## Lipid changes in vemurafenib-resistant versus parental human A375 melanoma cells (negative-ion LC-MS)

A375 melanoma cells carry the BRAF V600E mutation and initially respond to the BRAF inhibitor vemurafenib. Resistant cells were derived by a week of high-dose vemurafenib, which leaves drug-tolerant persister cells, followed by weeks at a lower dose until resistant colonies grew out. The study links this acquired resistance to a switch towards fatty acid oxidation and mitochondrial respiration. These resistant cells are compared with drug-naive parental cells.

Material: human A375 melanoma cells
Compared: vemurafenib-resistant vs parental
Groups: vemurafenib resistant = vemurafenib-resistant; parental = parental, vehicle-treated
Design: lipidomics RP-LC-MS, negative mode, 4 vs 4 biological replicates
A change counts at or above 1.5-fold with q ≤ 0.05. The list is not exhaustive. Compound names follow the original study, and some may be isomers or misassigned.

Of 224 compounds tested, 63 were higher and 65 lower in “vemurafenib resistant” than in “parental”.

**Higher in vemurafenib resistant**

| name | factor | consistent replicates |
| --- | --- | --- |
| SM 34:1;O3 | 50-fold | 4/4 |
| CL 73:5 | 30-fold | 4/4 |
| CL 15:0_18:1_16:0_18:1 | 7.1-fold | 4/4 |
| Hex2Cer 40:1;O2 | 6.4-fold | 4/4 |
| CL 71:5 or PG 18:1_14:0 | 6.4-fold | 4/4 |
| CL 68:2 | 6.2-fold | 4/4 |
| Hex2Cer 42:2;O2 | 5.2-fold | 4/4 |
| CL 18:1_16:0_16:0_18:1 | 5-fold | 4/4 |
| CL 70:3 | 4.8-fold | 4/4 |
| CL 14:0_18:1_18:1_16:0 | 4.5-fold | 4/4 |
| CL 18:1_16:0_18:1_18:1 | 3.9-fold | 4/4 |
| Hex2Cer 34:1;O2 | 3.8-fold | 4/4 |
| CL 71:3 | 3.4-fold | 4/4 |
| GD1a 42:2;O2 | 3.2-fold | 4/4 |
| Hex2Cer 42:1;O2 | 3.2-fold | 4/4 |
| PG 16:0_16:0 | 3.1-fold | 4/4 |
| PG 16:0_18:1 | 3.1-fold | 4/4 |
| PG 18:0_18:1 | 3-fold | 4/4 |
| PC 15:0_20:4 | 3-fold | 4/4 |
| PG 16:1_18:1 | 2.9-fold | 4/4 |
| CL 75:7 | 2.9-fold | 4/4 |
| CL 21:0_20:4_16:0_18:1 | 2.9-fold | 4/4 |
| PG 15:0_18:1 | 2.8-fold | 4/4 |
| PIP 16:0_13:0 | 2.8-fold | 4/4 |
| PC 17:1_20:4 | 2.8-fold | 4/4 |
| PG 22:6_22:6 | 2.6-fold | 4/4 |
| PC 18:1_20:4 | 2.6-fold | 4/4 |
| CL 18:2_18:1_18:2_18:2 | 2.5-fold | 4/4 |
| CL 79:5 | 2.5-fold | 4/4 |
| HexCer 16:0;O3/22:6 | 2.5-fold | 4/4 |
| PE O-16:1_16:0 | 2.5-fold | 4/4 |
| PC 17:0_20:4 | 2.4-fold | 4/4 |
| PC 18:1_22:4 | 2.4-fold | 4/4 |
| CL 69:3 | 2.3-fold | 4/4 |
| PE 17:0_20:4 | 2.2-fold | 4/4 |
| PC 17:1_18:2 | 2.2-fold | 4/4 |
| CL 76:7 | 2.2-fold | 4/4 |
| CL 79:7 | 2.2-fold | 4/4 |
| SM 32:1;O2 | 2.2-fold | 4/4 |
| CL 77:6 | 2.2-fold | 4/4 |
| Hex3Cer 34:1;O2 | 2.2-fold | 4/4 |
| PS 17:0_18:1 | 2.2-fold | 4/4 |
| PC 16:1_18:2 | 2.1-fold | 4/4 |
| HexCer 36:4;O3 | 2.1-fold | 4/4 |
| PS 18:0_20:4 | 2-fold | 4/4 |
| PG 18:1_18:1 | 1.9-fold | 4/4 |
| PC 16:0_17:0 | 1.9-fold | 4/4 |
| PS 17:1_18:1 | 1.9-fold | 4/4 |
| GM1 42:2;O2 | 1.9-fold | 4/4 |
| PC O-16:1_22:5 | 1.9-fold | 4/4 |
| PC O-20:0_16:0 | 1.9-fold | 4/4 |
| PC 16:0_16:0 | 1.9-fold | 4/4 |
| PC 16:0_20:4 | 1.8-fold | 4/4 |
| CL 78:9 | 1.8-fold | 4/4 |
| PE O-18:1_22:4 | 1.8-fold | 4/4 |
| PC 19:1_18:2 | 1.8-fold | 4/4 |
| LPI 18:0 | 1.8-fold | 4/4 |
| PS 18:1_18:2 | 1.7-fold | 4/4 |
| PC 16:0_22:4 | 1.7-fold | 4/4 |
| PE 18:1_20:4 | 1.6-fold | 4/4 |
| CL 74:7 | 1.6-fold | 4/4 |
| CL 18:2_16:1_18:1_18:2 | 1.6-fold | 4/4 |
| PE O-18:2_22:6 | 1.6-fold | 4/4 |

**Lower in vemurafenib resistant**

| molecule | factor | consistent replicates |
| --- | --- | --- |
| MLCL 61:0 | 7-fold | 4/4 |
| PA 16:0_16:0 | 6.7-fold | 4/4 |
| PI 18:0_20:2 | 5.2-fold | 4/4 |
| PI 39:3 | 5.1-fold | 4/4 |
| PC 18:1_24:0 | 5.1-fold | 4/4 |
| PC O-16:0_14:0 | 4.3-fold | 4/4 |
| PC O-18:1_18:1 | 4-fold | 4/4 |
| PE 18:0_18:1 | 3.8-fold | 4/4 |
| CL 74:1 | 3.7-fold | 4/4 |
| PI 19:1_18:1 | 3.5-fold | 4/4 |
| PC 14:0_14:0 | 3.4-fold | 4/4 |
| PE O-18:1_18:1 | 3.4-fold | 4/4 |
| PC 18:1_24:1 | 3.3-fold | 4/4 |
| Cer 18:2;O2/18:0 | 3.3-fold | 4/4 |
| PC 16:0_24:1 | 3.1-fold | 4/4 |
| PE O-16:1_20:5 | 3-fold | 4/4 |
| PA 16:0_18:1 | 3-fold | 4/4 |
| PG 18:1_22:6 | 2.9-fold | 4/4 |
| Cer 36:1;O2 | 2.8-fold | 4/4 |
| PC 18:2_22:6 | 2.8-fold | 4/4 |
| Cer 18:1;O2/18:0 | 2.7-fold | 4/4 |
| PC 18:1_22:1 | 2.7-fold | 4/4 |
| PC 16:0_18:1 | 2.7-fold | 4/4 |
| MLCL 52:2 or LPC 18:0 | 2.7-fold | 4/4 |
| PE O-38:2 | 2.7-fold | 4/4 |
| MLCL 61:2 or PA 16:0_16:1 | 2.6-fold | 4/4 |
| PE 18:1_24:0 | 2.5-fold | 4/4 |
| PC O-20:0_18:1 | 2.5-fold | 4/4 |
| PC O-18:1_16:0 | 2.4-fold | 4/4 |
| CL 82:11 | 2.3-fold | 4/4 |
| PC O-18:2_18:1 | 2.3-fold | 4/4 |
| PE 20:0_18:1 | 2.2-fold | 4/4 |
| PI 18:1_18:1 | 2.2-fold | 4/4 |
| Cer 16:1;O2/24:1 | 2.2-fold | 4/4 |
| Cer 18:1;O2/22:0 | 2.2-fold | 4/4 |
| Cer 15:0;O2/26:1 | 2.2-fold | 4/4 |
| LPE 18:0 | 2.2-fold | 4/4 |
| PS 18:1_24:0 | 2.1-fold | 4/4 |
| HexCer 18:1;O2/24:0 | 2.1-fold | 4/4 |
| PE O-18:2_18:1 | 2.1-fold | 4/4 |
| CL 78:1 | 2-fold | 4/4 |
| PE 18:1_22:0 | 2-fold | 4/4 |
| Cer 18:2;O2/16:0 | 2-fold | 4/4 |
| PC 20:1_18:1 | 1.9-fold | 4/4 |
| HexCer 41:1;O2 | 1.9-fold | 4/4 |
| Cer 18:1;O2/16:0 | 1.9-fold | 4/4 |
| PI 17:0_18:1 | 1.9-fold | 4/4 |
| PC O-18:1_20:4 | 1.9-fold | 4/4 |
| CL 68:4 | 1.8-fold | 4/4 |
| Cer 18:1;O2/24:0 | 1.7-fold | 4/4 |
| PI 18:0_20:3 | 1.7-fold | 4/4 |
| LPE 18:1 | 1.7-fold | 4/4 |
| PC 16:0_22:1 | 1.7-fold | 4/4 |
| PA 18:1_18:1 | 1.7-fold | 4/4 |
| PC 16:0_14:0 | 1.7-fold | 4/4 |
| CL 66:1 | 1.6-fold | 4/4 |
| Cer 15:0;O2/26:2 | 1.6-fold | 4/4 |
| HexCer 18:1;O2/22:0 | 1.6-fold | 4/4 |
| PE O-16:1_22:6 | 1.6-fold | 4/4 |
| PS 16:0_16:1 | 1.6-fold | 4/4 |
| PC O-16:0_16:0 | 1.6-fold | 4/4 |
| PE 16:0_16:1 | 1.6-fold | 4/4 |
| PC 19:1_18:1 | 1.5-fold | 4/4 |
| PI 16:0_16:1 | 1.5-fold | 4/4 |
| PS 18:0_22:5 | 1.5-fold | 4/4 |

Many cardiolipin species, the inner mitochondrial membrane lipid, are higher in resistant cells, as are several phosphatidylglycerols, the precursor from which cardiolipin is made. This fits the greater mitochondrial activity of the resistant state, although some cardiolipins such as CL 74:1 fall. The resistant population was selected over weeks, so differences may reflect selection as well as ongoing drug exposure.